Title: Trafficking from ER to golgi regulator (Tfg) in Rattus norvegicus

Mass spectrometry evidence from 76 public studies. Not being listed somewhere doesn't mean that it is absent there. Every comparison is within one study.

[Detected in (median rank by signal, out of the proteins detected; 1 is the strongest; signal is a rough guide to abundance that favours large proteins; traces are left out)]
• submandibular gland  #400 of 4700 (1 study)
• INS-1E cells  #490 of 6300 (2 studies, 480 to 510)
• cultured neuronal cells  #540 of 6300 (1 study)
• PC12 cells  #450 of 3700 (2 studies, 270 to 640)
• prostate  #500 of 3900 (1 study)
• bone marrow mesenchymal stromal cells  #880 of 7300 (1 study)
• cardiac fibroblasts  #620 of 2800 (1 study)
• cerebellum molecular layer  #850 of 5100 (1 study)
• lung  #1100 of 7600 (2 studies, 680 to 1400)
• cerebellar white matter  #860 of 4900 (1 study)
• liver  #760 of 3500 (8 studies, middle half 630 to 860)
• cardiomyocytes  #800 of 4000 (3 studies, 310 to 1500)
• primitive heart tube  #1100 of 7100 (1 study)
• NR8383 cells  #1000 of 6000 (1 study)
• kidney  #1100 of 6200 (4 studies, 940 to 1600)
• INS-1 cells  #990 of 5000 (1 study)
• heart primordium  #1200 of 7200 (1 study)
• trigeminal ganglion  #1100 of 4800 (1 study)
• astrocytes  #930 of 3700 (1 study)
• bronchoalveolar lavage fluid  #530 of 1100 (1 study)
• glomerulus  #1300 of 6200 (1 study)
• kidney tubules  #1200 of 5900 (1 study)
• cortical neurons  #950 of 3300 (2 studies, 740 to 1200)
• testis  #1200 of 4400 (2 studies, 1000 to 1400)
• neurointermediate lobe of pituitary  #1600 of 7400 (2 studies, 1400 to 1800)
• medial prefrontal cortex  #1300 of 4500 (1 study)
• biotube graft  #780 of 1600 (1 study)
• right atrium  #1500 of 5700 (1 study)
• left atrium  #1500 of 5600 (1 study)
• RCS cells  #1200 of 3400 (1 study)
• hippocampus  #1400 of 4400 (9 studies, middle half 1200 to 1400)
• visual cortex  #910 of 1900 (1 study)
• medial amygdala  #1400 of 4500 (1 study)
• oligodendrocyte precursor cells  #1300 of 3400 (1 study)
• left ventricle  #1700 of 5400 (1 study)
• skeletal muscle  #1400 of 3400 (1 study)
• spinal cord  #2000 of 6700 (2 studies, 1400 to 2600)
• spinal dorsal horn  #1000 of 1700 (1 study)
• nucleus accumbens  #2000 of 5900 (2 studies, 1500 to 2400)
• right ventricle  #1900 of 5300 (1 study)
• atrial cardiomyocytes  #1700 of 4400 (1 study)
• primary hepatocytes  #1200 of 2200 (1 study)
• neocortex  #1500 of 3300 (1 study)
• brain  #1600 of 3600 (4 studies, 1000 to 2600)
• ovary  #1400 of 2400 (1 study)
• heart  #1900 of 4600 (5 studies, 1100 to 3500)
• cerebral cortex  #1800 of 3900 (1 study)
• heart left ventricle  #1800 of 3300 (4 studies, 1400 to 2000)
• frontal cortex  #2500 of 5800 (2 studies, 1900 to 3100)
• thymus  #2200 of 3800 (1 study)
• spermatids  #2600 of 4200 (1 study)
• R28 cells  #2700 of 4200 (1 study)
• spermatocytes  #3000 of 4300 (1 study)
• Sertoli cells  #3100 of 4400 (1 study)

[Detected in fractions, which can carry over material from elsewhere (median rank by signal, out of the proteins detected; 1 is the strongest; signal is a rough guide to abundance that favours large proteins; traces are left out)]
• INS-1E cells, cytoplasm  #130 of 6800 (1 study)
• adrenal cortex, extracellular matrix  #46 of 170 (1 study)
• INS-1E cells, nucleus  #2500 of 9300 (1 study)

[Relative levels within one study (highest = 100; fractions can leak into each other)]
• fractions of INS-1E cells: cytoplasm 100, whole 21, nucleus 3, membranes 1

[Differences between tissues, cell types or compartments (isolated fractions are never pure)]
• Rattus norvegicus brain; synaptic vesicle fraction vs synaptosome fraction: 5.1-fold lower (n=3)
• femoral bone tissue of rats; defect callus with scaffold vs contralateral bone, diabetic rats, 21 days: 1.4-fold higher (n=4)
• Rattus norvegicus INS-1E cells; cytoplasm vs total lysate: 3.4-fold higher (n=3)
• Rattus norvegicus INS-1E cells; membrane fraction vs total lysate: 17-fold lower (n=3)
• Rattus norvegicus INS-1E cells; nucleus vs total lysate: 7.6-fold lower (n=3)
• Rattus norvegicus; kidney vs liver: 1.5-fold lower (n=3)

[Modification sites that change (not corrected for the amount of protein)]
• S194 phosphorylation (Q4R1A4): differentiated rat L6 myotubes; hyperosmotic stress vs untreated: 2.6-fold higher (n=3)
• S198 phosphorylation (Q4R1A4): differentiated rat L6 myotubes; hyperosmotic stress vs untreated: 3-fold higher (n=3)